== TINAGL1 (Tubulointerstitial nephritis antigen like 1) in Felis catus [A0A337S5K9] ==

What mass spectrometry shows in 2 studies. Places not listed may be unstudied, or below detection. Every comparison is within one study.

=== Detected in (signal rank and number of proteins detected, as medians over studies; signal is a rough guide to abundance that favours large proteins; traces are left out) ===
  connective tissue	no. 500 of 1800 (1 study)
  heart	no. 360 of 530 (1 study)
  skeletal muscle	no. 770 of 2100 (1 study)